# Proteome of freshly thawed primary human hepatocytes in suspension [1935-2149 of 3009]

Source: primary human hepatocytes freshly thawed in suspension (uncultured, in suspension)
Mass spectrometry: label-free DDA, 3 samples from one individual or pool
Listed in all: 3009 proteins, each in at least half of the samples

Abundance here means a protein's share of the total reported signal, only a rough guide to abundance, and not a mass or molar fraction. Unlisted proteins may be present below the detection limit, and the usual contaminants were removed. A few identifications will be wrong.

DDI2 [34 ppm]
LARS1 [34 ppm]
CYP2C18 [34 ppm]
PALMD [34 ppm]
AZGP1 [33 ppm]
INF2 [33 ppm]
SH3BGRL [33 ppm]
HCCS [33 ppm]
MT-ND1 [33 ppm]
LMF2 [33 ppm]
CLIP1 [33 ppm]
RAP1GDS1 [33 ppm]
TOR1AIP1 [33 ppm]
LSM7 [33 ppm, detected in 2 of 3]
TRIM56 [33 ppm]
GMFB [33 ppm]
ARF5 [33 ppm]
HMGB3 [33 ppm, detected in 2 of 3]
TRIM28 [33 ppm]
DDX6 [32 ppm]
RPA1 [32 ppm]
CCDC51 [32 ppm]
PEF1 [32 ppm]
TWF1 [32 ppm]
PTGR3 [32 ppm]
SERPINA3 [32 ppm]
COX7A2L [32 ppm]
CAMK1 [32 ppm]
SCO2 [32 ppm]
EDF1 [32 ppm]
CGN [32 ppm]
COPS3 [32 ppm]
RTCA [32 ppm]
SRRT [32 ppm]
SF3B5 [32 ppm]
ANP32E [32 ppm]
AGPAT3 [32 ppm]
PRPSAP2 [32 ppm]
GET3 [32 ppm]
NAPG [32 ppm]
NDUFB5 [32 ppm]
CCAR1 [32 ppm]
C9 [32 ppm]
ALDH18A1 [32 ppm]
XPNPEP3 [32 ppm]
MRPL10 [32 ppm]
AUP1 [32 ppm]
CLMN [32 ppm]
PHYHD1 [32 ppm]
ACSL3 [31 ppm]
ENOPH1 [31 ppm]
AAMDC [31 ppm]
DUSP23 [31 ppm]
ATP2B4 [31 ppm, detected in 2 of 3]
IRGQ [31 ppm]
SLC35D1 [31 ppm]
GNAS [31 ppm]
CFH [31 ppm]
USP9X [31 ppm]
OPA3 [31 ppm]
D2HGDH [31 ppm]
RRAS2 [31 ppm]
PFDN5 [31 ppm]
OAS1 [31 ppm]
RAB21 [31 ppm]
SACM1L [31 ppm]
PITPNA [31 ppm]
CYP7B1 [31 ppm]
F12 [31 ppm]
SMS [31 ppm]
KRT19 [31 ppm, detected in 2 of 3]
LARP4 [31 ppm]
SELENOF [31 ppm]
SRSF9 [31 ppm]
VBP1 [31 ppm]
PHKG2 [31 ppm]
PDE12 [31 ppm]
LDAH [31 ppm]
STAT5B/STAT5A [31 ppm, detected in 2 of 3]
HMBS [31 ppm]
NMRK1 [31 ppm]
ARHGEF10L [31 ppm]
AP3D1 [31 ppm]
SNRNP70 [31 ppm]
ANXA9 [31 ppm]
NPLOC4 [31 ppm]
UFC1 [30 ppm]
SRI [30 ppm]
RUVBL1 [30 ppm]
RBM14 [30 ppm]
ARL8B [30 ppm, detected in 2 of 3]
PRMT5 [30 ppm]
SDC1 [30 ppm, detected in 2 of 3]
PPP6C [30 ppm]
SEC16A [30 ppm]
UCHL5 [30 ppm]
TBC1D24 [30 ppm]
DLG1 [30 ppm]
FCSK [30 ppm]
MFN2 [30 ppm]
URB1 [30 ppm, detected in 2 of 3]
TMEM70 [30 ppm]
PEX11B [30 ppm]
DMAC2L [30 ppm]
NDUFV3 [30 ppm]
BCCIP [30 ppm]
SFXN2 [30 ppm]
TMEM43 [30 ppm]
UBAP2L [30 ppm]
ARSB [29 ppm]
UBA7 [29 ppm]
EIF2B5 [29 ppm]
CDC37 [29 ppm]
GAR1 [29 ppm]
NTPCR [29 ppm]
FNDC3A [29 ppm]
MAPK1 [29 ppm]
SERPINH1 [29 ppm]
RDH14 [29 ppm]
GRB14 [29 ppm]
VSNL1 [29 ppm]
ESRP2 [29 ppm]
S100A13 [29 ppm]
LRRFIP1 [29 ppm]
PFDN2 [29 ppm]
ABHD2 [29 ppm]
SNX6 [29 ppm]
KYAT3 [29 ppm]
MRPL1 [29 ppm]
CCDC25 [29 ppm]
ABCB4 [29 ppm]
OSGEP [29 ppm]
PAXX [29 ppm]
BST2 [29 ppm]
MRPL4 [29 ppm]
VTA1 [28 ppm]
HSBP1 [28 ppm]
ACTL6A [28 ppm]
TMEM177 [28 ppm]
UBE4A [28 ppm]
DENR [28 ppm]
PSMD9 [28 ppm]
RDH13 [28 ppm]
IER3IP1 [28 ppm]
BCO2 [28 ppm]
MRPL23 [28 ppm]
IDE [28 ppm]
VPS26A [28 ppm]
DNAJB1 [28 ppm]
RPA2 [28 ppm]
DTYMK [28 ppm]
TP53RK [28 ppm]
ZFYVE19 [28 ppm]
MVP [28 ppm]
RUVBL2 [28 ppm]
FLOT1 [28 ppm]
SRRM2 [28 ppm]
ALG5 [28 ppm]
M6PR [28 ppm]
SNX9 [28 ppm]
RPRD1B [28 ppm]
VAC14 [28 ppm]
MICOS13 [28 ppm, detected in 2 of 3]
PGGT1B [28 ppm]
LARP1 [28 ppm]
MAN2A1 [28 ppm]
ARHGAP35 [28 ppm]
C2orf72 [28 ppm]
CEPT1 [28 ppm]
WDR77 [27 ppm]
SLC19A3 [27 ppm]
GALK2 [27 ppm]
MRPL13 [27 ppm]
SIAE [27 ppm]
ECPAS [27 ppm]
STXBP3 [27 ppm]
PDLIM2 [27 ppm]
NHLRC3 [27 ppm]
NFIC [27 ppm]
PRPF40A [27 ppm]
ADAR [27 ppm]
PPP5C [27 ppm]
KPNA6/KPNA5 [27 ppm, detected in 2 of 3]
S100A10 [27 ppm, detected in 2 of 3]
CD2AP [27 ppm]
HDGFL2/HDGFL3 [27 ppm]
PFAS [27 ppm]
EIF2B2 [27 ppm]
MRPL45 [27 ppm]
PRPF31 [27 ppm, detected in 2 of 3]
PCBD2 [27 ppm]
NARS2 [27 ppm]
OTULIN [27 ppm]
GFM2 [27 ppm]
TMEM192 [27 ppm]
KYAT1 [27 ppm]
COPS8 [27 ppm]
CHMP4A [27 ppm]
PNPT1 [27 ppm]
ABCF1 [27 ppm]
FYCO1 [27 ppm]
PTCD3 [27 ppm]
HINT3 [27 ppm]
ABCB1 [27 ppm]
LAMTOR3 [27 ppm, detected in 2 of 3]
ZYX [27 ppm]
COPS4 [27 ppm]
RAD23A [27 ppm, detected in 2 of 3]
TMLHE [27 ppm]
EPN1 [27 ppm]
PSMD10 [27 ppm]
PDHX [27 ppm]
CPNE1 [27 ppm]
CFHR1/CFHR2 [26 ppm, detected in 2 of 3]
BOP1 [26 ppm]